# LRRK2 proximity partners in human HEK293T cells mapped with BioID2

LRRK2, a kinase linked to familial and sporadic Parkinson's disease, was fused at its N-terminus to BioID2, a smaller promiscuous biotin ligase, and transiently expressed in human HEK293T cells. After biotin labelling, biotinylated proteins were purified on streptavidin resin. The comparison is against cells expressing the BioID2 tag alone, which controls for nonspecific labelling and proteins that bind the resin.

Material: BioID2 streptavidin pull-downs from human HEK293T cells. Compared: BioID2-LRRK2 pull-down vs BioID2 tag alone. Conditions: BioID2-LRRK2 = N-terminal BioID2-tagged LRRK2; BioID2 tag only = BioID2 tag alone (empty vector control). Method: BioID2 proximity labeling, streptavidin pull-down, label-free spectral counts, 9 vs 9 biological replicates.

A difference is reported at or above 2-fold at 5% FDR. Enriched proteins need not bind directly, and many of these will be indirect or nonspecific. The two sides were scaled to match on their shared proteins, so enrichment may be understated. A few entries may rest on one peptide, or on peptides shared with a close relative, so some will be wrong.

Of 3246 proteins tested, 186 were enriched.

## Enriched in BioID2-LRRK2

| gene | accession | protein name | fold | same direction in | q |
| --- | --- | --- | --- | --- | --- |
| LRRK2 | Q5S007 | Leucine-rich repeat serine/threonine-protein kinase 2 | 390-fold | 9/9 | 5e-09 |
| CAMSAP1 | Q5T5Y3 | Calmodulin-regulated spectrin-associated protein 1 | 45-fold | 9/9 | 2e-11 |
| RNF10 | Q8N5U6 | E3 ubiquitin-protein ligase RNF10 | 31-fold | 9/9 | 2e-09 |
| USP15 | Q9Y4E8 | Ubiquitin carboxyl-terminal hydrolase 15 | 30-fold | 9/9 | 3e-08 |
| KIF1B | O60333 | Kinesin-like protein KIF1B | 23-fold | 9/9 | 4e-10 |
| CAMSAP2 | Q08AD1 | Calmodulin-regulated spectrin-associated protein 2 | 21-fold | 9/9 | 7e-09 |
| PPFIA1 | Q13136 | Liprin-alpha-1 | 19-fold | 9/9 | 7e-09 |
| ZNF598 | Q86UK7 | E3 ubiquitin-protein ligase ZNF598 | 18-fold | 9/9 | 7e-08 |
| FANCD2 | Q9BXW9 | Fanconi anemia group D2 protein | 18-fold | 9/9 | 1e-06 |
| PALLD | Q8WX93 | Palladin | 17-fold | 8/9 | 7e-05 |
| VCPIP1 | Q96JH7 | Deubiquitinating protein VCPIP1 | 17-fold | 9/9 | 2e-06 |
| HMMR | O75330 | Hyaluronan mediated motility receptor | 17-fold | 9/9 | 2e-08 |
| LUZP1 | Q86V48 | Leucine zipper protein 1 | 17-fold | 9/9 | 8e-07 |
| RAPGEF6 | Q8TEU7 | Rap guanine nucleotide exchange factor 6 | 16-fold | 9/9 | 2e-07 |
| HOOK1 | Q9UJC3 | Protein Hook homolog 1 | 16-fold | 9/9 | 7e-08 |
| TJP1 | Q07157 | Tight junction protein 1 | 15-fold | 9/9 | 3e-06 |
| TP53BP2 | Q13625 | Apoptosis-stimulating of p53 protein 2 | 15-fold | 9/9 | 3e-07 |
| STRN4 | Q9NRL3 | Striatin-4 | 14-fold | 9/9 | 2e-07 |
| CSNK1A1 | P48729 | Casein kinase I isoform alpha | 14-fold | 9/9 | 0.0002 |
| AGTPBP1 | Q9UPW5 | Cytosolic carboxypeptidase 1 | 14-fold | 9/9 | 3e-07 |
| TXNL1 | O43396 | Thioredoxin-like protein 1 | 14-fold | 9/9 | 9e-07 |
| TNRC6B | Q9UPQ9 | Trinucleotide repeat-containing gene 6B protein | 14-fold | 9/9 | 3e-07 |
| SH3D19 | Q5HYK7 | SH3 domain-containing protein 19 | 13-fold | 9/9 | 5e-07 |
| CIP2A | Q8TCG1 | Protein CIP2A | 13-fold | 9/9 | 6e-06 |
| ATG2B | Q96BY7 | Autophagy-related protein 2 homolog B | 13-fold | 9/9 | 9e-07 |
| TTK | P33981 | Dual specificity protein kinase TTK | 13-fold | 9/9 | 3e-07 |
| FXR2 | P51116 | RNA-binding protein FXR2 | 12-fold | 9/9 | 8e-06 |
| GBF1 | Q92538 | Golgi-specific brefeldin A-resistance guanine nucleotide exchange factor 1 | 12-fold | 9/9 | 2e-05 |
| KIF15 | Q9NS87 | Kinesin-like protein KIF15 | 12-fold | 9/9 | 5e-06 |
| CEP350 | Q5VT06 | Centrosome-associated protein 350 | 12-fold | 9/9 | 8e-06 |
| IPO8 | O15397 | Importin-8 | 12-fold | 9/9 | 2e-06 |
| CEP131 | Q9UPN4 | Centrosomal protein of 131 kDa | 12-fold | 9/9 | 3e-07 |
| LIMD1 | Q9UGP4 | LIM domain-containing protein 1 | 11-fold | 9/9 | 6e-06 |
| ERCC6L | Q2NKX8 | DNA excision repair protein ERCC-6-like | 11-fold | 9/9 | 2e-06 |
| TJP2 | Q9UDY2 | Tight junction protein 2 | 11-fold | 9/9 | 2e-05 |
| KNL1 | Q8NG31 | Outer kinetochore KNL1 complex subunit KNL1 | 11-fold | 9/9 | 4e-07 |
| NMT1 | P30419 | Glycylpeptide N-tetradecanoyltransferase 1 | 10-fold | 9/9 | 2e-06 |
| OCRL | Q01968 | Inositol polyphosphate 5-phosphatase OCRL | 10-fold | 9/9 | 2e-05 |
| NCAPH2 | Q6IBW4 | Condensin-2 complex subunit H2 | 10-fold | 8/9 | 2e-05 |
| MAP7D3 | Q8IWC1 | MAP7 domain-containing protein 3 | 10-fold | 9/9 | 2e-05 |
| PUS7 | Q96PZ0 | Pseudouridylate synthase 7 homolog | 10-fold | 9/9 | 1e-05 |
| WASHC5 | Q12768 | WASH complex subunit 5 | 9.5-fold | 9/9 | 2e-05 |
| DCUN1D4 | Q92564 | DCN1-like protein 4 | 9.4-fold | 9/9 | 0.0002 |
| WASHC2A | Q641Q2 | WASH complex subunit 2A | 9.4-fold | 9/9 | 0.0002 |
| XRN1 | Q8IZH2 | 5'-3' exoribonuclease 1 | 9.3-fold | 9/9 | 2e-05 |
| SKA3 | Q8IX90 | Spindle and kinetochore-associated protein 3 | 9.2-fold | 9/9 | 2e-06 |
| EIF4G3 | O43432 | Eukaryotic translation initiation factor 4 gamma 3 | 8.8-fold | 9/9 | 0.003 |
| MOV10 | Q9HCE1 | Helicase MOV-10 | 8.7-fold | 9/9 | 2e-06 |
| PRMT7 | Q9NVM4 | Protein arginine N-methyltransferase 7 | 8.7-fold | 9/9 | 2e-05 |
| TRMT1L | Q7Z2T5 | tRNA (guanine(27)-N(2))-dimethyltransferase | 8.6-fold | 9/9 | 6e-07 |
| IFT74 | Q96LB3 | Intraflagellar transport protein 74 homolog | 8.6-fold | 9/9 | 0.002 |
| MON2 | Q7Z3U7 | Protein MON2 homolog | 8.5-fold | 8/9 | 0.0003 |
| BCR | P11274 | Breakpoint cluster region protein | 8.5-fold | 9/9 | 8e-06 |
| DIAPH3 | Q9NSV4 | Protein diaphanous homolog 3 | 8.4-fold | 9/9 | 5e-06 |
| TTF2 | Q9UNY4 | Transcription termination factor 2 | 8.3-fold | 9/9 | 0.0002 |
| ACSL3 | O95573 | Fatty acid CoA ligase Acsl3 | 8.3-fold | 9/9 | 3e-05 |
| SQSTM1 | Q13501 | Sequestosome-1 | 8.2-fold | 7/9 | 0.005 |
| ANKS1A | Q92625 | Ankyrin repeat and SAM domain-containing protein 1A | 8.2-fold | 8/9 | 0.0002 |
| PHKA1 | P46020 | Phosphorylase b kinase regulatory subunit alpha, skeletal muscle isoform | 8.1-fold | 8/9 | 8e-05 |
| FXR1 | P51114 | RNA-binding protein FXR1 | 8.1-fold | 9/9 | 9e-06 |
| MAP4K5 | Q9Y4K4 | Mitogen-activated protein kinase kinase kinase kinase 5 | 8.1-fold | 9/9 | 2e-05 |
| CEP85 | Q6P2H3 | Centrosomal protein of 85 kDa | 8-fold | 9/9 | 5e-06 |
| KIF11 | P52732 | Kinesin-like protein KIF11 | 7.9-fold | 9/9 | 8e-05 |
| PCM1 | Q15154 | Pericentriolar material 1 protein | 7.9-fold | 9/9 | 2e-05 |
| ZNF622 | Q969S3 | Cytoplasmic 60S subunit biogenesis factor ZNF622 | 7.6-fold | 9/9 | 2e-05 |
| MID1 | O15344 | E3 ubiquitin-protein ligase Midline-1 | 7.6-fold | 7/9 | 0.002 |
| BCAS3 | Q9H6U6 | BCAS3 microtubule associated cell migration factor | 7.5-fold | 9/9 | 0.001 |
| STRN3 | Q13033 | Striatin-3 | 7.5-fold | 9/9 | 1e-05 |
| AARSD1 | Q9BTE6 | Alanyl-tRNA editing protein Aarsd1 | 7.5-fold | 9/9 | 0.0008 |
| CEP170 | Q5SW79 | Centrosomal protein of 170 kDa | 7.5-fold | 9/9 | 0.0002 |
| MRE11 | P49959 | Double-strand break repair protein MRE11 | 7.4-fold | 9/9 | 0.002 |
| DVL1 | O14640 | Segment polarity protein dishevelled homolog DVL-1 | 7.4-fold | 9/9 | 0.0006 |
| ANKRD17 | O75179 | Ankyrin repeat domain-containing protein 17 | 7.3-fold | 9/9 | 0.001 |
| GCFC2 | P16383 | Intron Large complex component GCFC2 | 7.3-fold | 9/9 | 0.003 |
| IPO9 | Q96P70 | Importin-9 | 7.3-fold | 9/9 | 2e-05 |
| HAUS6 | Q7Z4H7 | HAUS augmin-like complex subunit 6 | 7.2-fold | 9/9 | 8e-05 |
| TRIM25 | Q14258 | E3 ubiquitin/ISG15 ligase TRIM25 | 6.9-fold | 8/9 | 0.0006 |
| HBS1L | Q9Y450 | HBS1-like protein | 6.9-fold | 9/9 | 6e-05 |
| GABPA | Q06546 | GA-binding protein alpha chain | 6.9-fold | 9/9 | 5e-05 |
| NR3C1 | P04150 | Glucocorticoid receptor | 6.7-fold | 9/9 | 3e-05 |
| DNAJC7 | Q99615 | DnaJ homolog subfamily C member 7 | 6.7-fold | 9/9 | 0.0009 |
| DHX29 | Q7Z478 | ATP-dependent RNA helicase DHX29 | 6.7-fold | 9/9 | 1e-05 |
| VPS51 | Q9UID3 | Vacuolar protein sorting-associated protein 51 homolog | 6.4-fold | 9/9 | 0.01 |
| BTF3L4 | Q96K17 | Transcription factor BTF3 homolog 4 | 6.4-fold | 9/9 | 7e-05 |
| GIGYF2 | Q6Y7W6 | GRB10-interacting GYF protein 2 | 6.4-fold | 9/9 | 3e-05 |
| NOL11 | Q9H8H0 | Nucleolar protein 11 | 6.3-fold | 9/9 | 0.002 |
| CCDC85C | A6NKD9 | Coiled-coil domain-containing protein 85C | 6.3-fold | 9/9 | 3e-05 |
| SCYL2 | Q6P3W7 | SCY1-like protein 2 | 6.2-fold | 9/9 | 0.0003 |
| AP3D1 | O14617 | AP-3 complex subunit delta-1 | 6.2-fold | 9/9 | 5e-05 |
| SLK | Q9H2G2 | STE20-like serine/threonine-protein kinase | 6.1-fold | 9/9 | 0.001 |
| SNX9 | Q9Y5X1 | Sorting nexin-9 | 6.1-fold | 9/9 | 8e-05 |
| FMR1 | Q06787 | Fragile X messenger ribonucleoprotein 1 | 6-fold | 9/9 | 5e-05 |
| SEPTIN6 | Q14141 | Septin-6 | 5.9-fold | 9/9 | 0.002 |
| TBC1D15 | Q8TC07 | TBC1 domain family member 15 | 5.9-fold | 9/9 | 0.02 |
| ZC3HAV1 | Q7Z2W4 | Zinc finger CCCH-type antiviral protein 1 | 5.9-fold | 9/9 | 0.0001 |
| SRP54 | P61011 | Signal recognition particle subunit SRP54 | 5.9-fold | 9/9 | 2e-05 |
| AFDN | P55196 | Afadin | 5.8-fold | 9/9 | 0.0003 |
| RUFY1 | Q96T51 | RUN and FYVE domain-containing protein 1 | 5.8-fold | 9/9 | 0.0008 |
| PICALM | Q13492 | Phosphatidylinositol-binding clathrin assembly protein | 5.8-fold | 9/9 | 0.0005 |
| RPAP3 | Q9H6T3 | RNA polymerase II-associated protein 3 | 5.7-fold | 9/9 | 0.001 |
| DVL3 | Q92997 | Segment polarity protein dishevelled homolog DVL-3 | 5.6-fold | 9/9 | 0.0002 |
| TACC3 | Q9Y6A5 | Transforming acidic coiled-coil-containing protein 3 | 5.6-fold | 9/9 | 0.0002 |
| OBI1 | Q5W0B1 | ORC ubiquitin ligase 1 | 5.6-fold | 9/9 | 9e-06 |
| POLR2B | P30876 | DNA-directed RNA polymerase II subunit RPB2 | 5.6-fold | 8/9 | 0.001 |
| DVL2 | O14641 | Segment polarity protein dishevelled homolog DVL-2 | 5.5-fold | 9/9 | 1e-05 |
| USP47 | Q96K76 | Ubiquitin carboxyl-terminal hydrolase 47 | 5.4-fold | 9/9 | 0.004 |
| ZPR1 | O75312 | Zinc finger protein ZPR1 | 5.4-fold | 9/9 | 2e-05 |
| LRRC40 | Q9H9A6 | Leucine-rich repeat-containing protein 40 | 5.3-fold | 9/9 | 0.006 |
| CASC3 | O15234 | Protein CASC3 | 5.3-fold | 9/9 | 0.001 |
| AKAP1 | Q92667 | A-kinase anchor protein 1, mitochondrial | 5.1-fold | 9/9 | 0.0002 |
| RBSN | Q9H1K0 | Rabenosyn-5 | 5-fold | 9/9 | 0.0003 |
| STRN | O43815 | Striatin | 5-fold | 9/9 | 0.002 |
| EPS15 | P42566 | Epidermal growth factor receptor substrate 15 | 4.9-fold | 9/9 | 0.002 |
| NUP214 | P35658 | Nuclear pore complex protein Nup214 | 4.9-fold | 9/9 | 0.0009 |
| RAB3GAP2 | Q9H2M9 | Rab3 GTPase-activating protein non-catalytic subunit | 4.9-fold | 9/9 | 0.02 |
| NSFL1C | Q9UNZ2 | NSFL1 cofactor p47 | 4.8-fold | 9/9 | 0.0009 |
| PSMC2 | P35998 | 26S proteasome regulatory subunit 7 | 4.7-fold | 9/9 | 0.001 |
| XPO6 | Q96QU8 | Exportin-6 | 4.6-fold | 8/9 | 0.03 |
| HDAC1 | Q13547 | Histone deacetylase 1 | 4.6-fold | 9/9 | 0.002 |
| YKT6 | O15498 | Synaptobrevin homolog YKT6 | 4.5-fold | 9/9 | 0.0007 |
| TNKS1BP1 | Q9C0C2 | 182 kDa tankyrase-1-binding protein | 4.5-fold | 9/9 | 0.004 |
| PIH1D1 | Q9NWS0 | PIH1 domain-containing protein 1 | 4.4-fold | 9/9 | 0.02 |
| ST13 | P50502 | Hsc70-interacting protein | 4.3-fold | 9/9 | 8e-06 |
| DENR | O43583 | Density-regulated protein | 4.3-fold | 8/9 | 0.01 |
| AHNAK | Q09666 | Neuroblast differentiation-associated protein AHNAK | 4.3-fold | 9/9 | 0.003 |
| CSTF2 | P33240 | Cleavage stimulation factor subunit 2 | 4.3-fold | 8/9 | 0.03 |
| CDC42BPA | Q5VT25 | Serine/threonine-protein kinase MRCK alpha | 4.3-fold | 8/9 | 0.04 |
| GIT1 | Q9Y2X7 | ARF GTPase-activating protein GIT1 | 4.2-fold | 9/9 | 0.009 |
| PSMC5 | P62195 | 26S proteasome regulatory subunit 8 | 4.2-fold | 9/9 | 0.004 |
| BTF3 | P20290 | Transcription factor BTF3 | 4.1-fold | 9/9 | 8e-05 |
| CAPZA1 | P52907 | F-actin-capping protein subunit alpha-1 | 3.9-fold | 9/9 | 0.01 |
| PDLIM5 | Q96HC4 | PDZ and LIM domain protein 5 | 3.9-fold | 9/9 | 0.01 |
| EIF3H | O15372 | Eukaryotic translation initiation factor 3 subunit H | 3.9-fold | 8/9 | 0.02 |
| MTR | Q99707 | Methionine synthase | 3.8-fold | 9/9 | 0.01 |
| WAPL | Q7Z5K2 | Wings apart-like protein homolog | 3.8-fold | 9/9 | 0.02 |
| EPB41L3 | Q9Y2J2 | Band 4.1-like protein 3 | 3.7-fold | 9/9 | 0.007 |
| LCMT2 | O60294 | tRNA wybutosine-synthesizing protein 4 | 3.7-fold | 8/9 | 0.02 |
| NOP14 | P78316 | Nucleolar protein 14 | 3.6-fold | 9/9 | 0.03 |
| GNE | Q9Y223 | Bifunctional UDP-N-acetylglucosamine 2-epimerase/N-acetylmannosamine kinase | 3.5-fold | 9/9 | 0.04 |
| TIPRL | O75663 | TIP41-like protein | 3.5-fold | 9/9 | 0.006 |
| DIAPH2 | O60879 | Protein diaphanous homolog 2 | 3.4-fold | 9/9 | 0.02 |
| EPS15L1 | Q9UBC2 | Epidermal growth factor receptor substrate 15-like 1 | 3.2-fold | 9/9 | 0.02 |
| RBBP7 | Q16576 | Histone-binding protein RBBP7 | 3.2-fold | 9/9 | 0.008 |
| FAM114A2 | Q9NRY5 | Protein FAM114A2 | 3.2-fold | 9/9 | 0.008 |
| NPM1 | P06748 | Nucleophosmin | 3.1-fold | 9/9 | 0.0002 |
| CTNND1 | O60716 | Catenin delta-1 | 3.1-fold | 9/9 | 0.004 |
| SH3PXD2B | A1X283 | SH3 and PX domain-containing protein 2B | 3.1-fold | 9/9 | 0.002 |
| GLO1 | Q04760 | Lactoylglutathione lyase | 3.1-fold | 9/9 | 0.05 |
| WDCP | Q9H6R7 | WD repeat and coiled-coil-containing protein | 3-fold | 9/9 | 0.003 |
| PPAT | Q06203 | Amidophosphoribosyltransferase | 3-fold | 9/9 | 0.02 |
| PSMD12 | O00232 | 26S proteasome non-ATPase regulatory subunit 12 | 2.8-fold | 9/9 | 0.04 |
| UBAP2 | Q5T6F2 | Ubiquitin-associated protein 2 | 2.8-fold | 9/9 | 0.001 |
| CALD1 | Q05682 | Caldesmon | 2.8-fold | 9/9 | 0.05 |
| CD2AP | Q9Y5K6 | CD2-associated protein | 2.8-fold | 9/9 | 0.004 |
| PKN2 | Q16513 | Serine/threonine-protein kinase N2 | 2.7-fold | 9/9 | 0.01 |
| EFTUD2 | Q15029 | 116 kDa U5 small nuclear ribonucleoprotein component | 2.7-fold | 9/9 | 0.009 |
| UPF1 | Q92900 | Regulator of nonsense transcripts 1 | 2.7-fold | 9/9 | 0.0003 |
| SPART | Q8N0X7 | Spartin | 2.6-fold | 9/9 | 0.0002 |
| ARFGAP1 | Q8N6T3 | ADP-ribosylation factor GTPase-activating protein 1 | 2.6-fold | 9/9 | 0.01 |
| RBM27 | Q9P2N5 | RNA-binding protein 27 | 2.6-fold | 9/9 | 0.02 |
| ARF3 | P61204 | ADP-ribosylation factor 3 | 2.6-fold | 9/9 | 0.001 |
| FARSA | Q9Y285 | Phenylalanine--tRNA ligase alpha subunit | 2.6-fold | 9/9 | 0.008 |
| EIF4G2 | P78344 | Eukaryotic translation initiation factor 4 gamma 2 | 2.6-fold | 9/9 | 0.02 |
| GEMIN5 | Q8TEQ6 | Gem-associated protein 5 | 2.5-fold | 9/9 | 0.005 |
| FAM91A1 | Q658Y4 | Protein FAM91A1 | 2.4-fold | 9/9 | 0.04 |
| NACA4P | Q9BZK3 | Putative nascent polypeptide-associated complex subunit alpha-like protein | 2.4-fold | 9/9 | 0.02 |
| ANXA5 | P08758 | Annexin A5 | 2.4-fold | 9/9 | 0.002 |
| LTV1 | Q96GA3 | Protein LTV1 homolog | 2.4-fold | 9/9 | 0.04 |
| SAP30BP | Q9UHR5 | SAP30-binding protein | 2.3-fold | 9/9 | 0.01 |
| EIF3M | Q7L2H7 | Eukaryotic translation initiation factor 3 subunit M | 2.3-fold | 9/9 | 0.04 |
| NACA | E9PAV3 | Nascent polypeptide-associated complex subunit alpha, muscle-specific form | 2.3-fold | 9/9 | 0.0009 |
| TCP1 | P17987 | T-complex protein 1 subunit alpha | 2.2-fold | 9/9 | 0.02 |
| PPP6R3 | Q5H9R7 | Serine/threonine-protein phosphatase 6 regulatory subunit 3 | 2.2-fold | 9/9 | 0.05 |
| TBC1D4 | O60343 | TBC1 domain family member 4 | 2.1-fold | 9/9 | 0.05 |
| EDC4 | Q6P2E9 | Enhancer of mRNA-decapping protein 4 | 2.1-fold | 9/9 | 0.02 |
| STIP1 | P31948 | Stress-induced-phosphoprotein 1 | 2.1-fold | 9/9 | 0.008 |

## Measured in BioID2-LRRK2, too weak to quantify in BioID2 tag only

| gene | accession | name | replicates detected |
| --- | --- | --- | --- |
| KIFBP | Q96EK5 | KIF-binding protein | 9/9 |
| NAV1 | Q8NEY1 | Neuron navigator 1 | 9/9 |
| CAMSAP3 | Q9P1Y5 | Calmodulin-regulated spectrin-associated protein 3 | 8/9 |
| PSMD11 | O00231 | 26S proteasome non-ATPase regulatory subunit 11 | 9/9 |
| WDR59 | Q6PJI9 | GATOR2 complex protein WDR59 | 9/9 |
| BLTP3A | Q6BDS2 | Bridge-like lipid transfer protein family member 3A | 9/9 |
| SNX18 | Q96RF0 | Sorting nexin-18 | 9/9 |
| MLXIP | Q9HAP2 | MLX-interacting protein | 9/9 |
| ANAPC5 | Q9UJX4 | Anaphase-promoting complex subunit 5 | 9/9 |
| SIK2 | Q9H0K1 | Serine/threonine-protein kinase SIK2 | 9/9 |

Microtubule-associated proteins stand out, with all three CAMSAP minus-end binders, the kinesins KIF1B and KIF15, and the dynein adaptor HOOK1 enriched. Several ubiquitin-system enzymes are also enriched, including the deubiquitinases USP15 and VCPIP1 and the ligases RNF10 and ZNF598. The bait was overexpressed from a strong promoter in a non-neuronal line.